RPN8, 26S proteasome regulatory subunit RPN8 in Saccharomyces cerevisiae

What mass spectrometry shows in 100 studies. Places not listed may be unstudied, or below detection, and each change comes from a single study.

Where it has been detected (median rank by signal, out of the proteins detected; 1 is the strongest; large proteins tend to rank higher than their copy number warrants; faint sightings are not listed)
  meiotic cells; #310 of 2600 (1 study)
  cultured cells; #560 of 3000 (86 studies, middle half 470 to 730)
  colonies; #540 of 2500 (1 study)

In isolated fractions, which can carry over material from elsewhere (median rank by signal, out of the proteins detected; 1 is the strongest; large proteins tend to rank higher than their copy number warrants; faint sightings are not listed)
  cultured cells, nucleus; #550 of 3400 (2 studies, 490 to 600)
  cultured cells, soluble fraction; #500 of 2700 (2 studies, 450 to 540)
  cultured cells, cytosol; #580 of 2600 (1 study)
  cultured cells, ribosomes; #570 of 1900 (1 study)
  cultured cells, insoluble fraction; #770 of 3000 (2 studies, 670 to 870)
  cultured cells, chromatin; #1100 of 4600 (1 study)
  cultured cells, 1,000 g pellet; #1100 of 3900 (1 study)

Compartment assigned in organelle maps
  proteasome; yeast cells

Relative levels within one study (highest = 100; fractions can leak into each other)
  fractions of cultured cells: whole 100, crude membranes 52, ER membranes, Rtn1 immunoisolation 38, carbonate-washed membranes 26
  fractions of cultured cells: 100 kDa filter retentate 100, 50 kDa filter retentate 28, 30 kDa filter retentate 17
  fractions of cultured cells: cytosol 100, 1,000 g pellet 66, 3,000 g pellet 51, 6,000 g pellet 39, down to 78,000 g pellet 20

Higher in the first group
  chromatin fraction of alpha-factor G1-arrested Saccharomyces cerevisiae cells | Zeocin vs untreated, in wild-type cells | 1.4× (n=3)
  Saccharomyces cerevisiae cells | 42 °C for 60 min vs 25 °C, Hsf1-depleted Msn2/4-deleted cells | 1.7× (n=3)
  diploid SK1 budding yeast cells | 10 h vs 0 h in sporulation medium | 1.6× (n=3)
  whole-cell homogenate of Saccharomyces cerevisiae (strain SSY122) cells grown in SCD medium | 8 mM DTT (2 h) vs untreated | 1.5× (n=3)

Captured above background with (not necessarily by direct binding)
  FTP affinity purifications from Saccharomyces cerevisiae cells | wild-type uS5-FTP pull-down vs FTP alone | quantified only in uS5 wild type (n=4)
  cobalt-affinity pull-downs from UV-irradiated Saccharomyces cerevisiae W303 cells | His-Hsc82 pull-down vs untagged strain pull-down | 5.9× (n=3)
  GFP-trap pull-downs from Saccharomyces cerevisiae W303 cells | Mcm4-GFP pull-down vs untagged control, both untreated | 7× (n=4)
  GFP-trap pull-downs from Saccharomyces cerevisiae W303 cells | Mcm4-GFP pull-down vs untagged control, both with MMS | 3.3× (n=3)

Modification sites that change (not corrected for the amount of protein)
  S311 phosphorylation (Q08723): Saccharomyces cerevisiae wild-type cells grown in synthetic dextrose complete medium | nitrogen starvation vs exponential growth, wild type | 1.7× higher (n=6)
  S314 phosphorylation (Q08723): Saccharomyces cerevisiae cells grown in SD medium | 8 days of starvation vs exponential growth, both untreated | 1.7× higher (n=3)
  S317 phosphorylation (Q08723): Saccharomyces cerevisiae cells grown in SD medium | heat shock vs exponential growth, both untreated | 1.6× lower (n=3)
  S319 phosphorylation (Q08723): Saccharomyces cerevisiae cells grown in SD medium | 8 days of starvation vs exponential growth, both untreated | 2.6× higher (n=3)
  S319 phosphorylation (Q08723): Saccharomyces cerevisiae cells grown in SD medium | heat shock vs exponential growth, both untreated | 2.6× higher (n=3)
  S319 phosphorylation (Q08723): Saccharomyces cerevisiae BY4741 cells | starvation vs exponential growth | 1.6× higher (n=2)
  T327 phosphorylation (Q08723): Saccharomyces cerevisiae cells grown in SD medium | 8 days of starvation vs exponential growth, both untreated | 18× higher (n=3)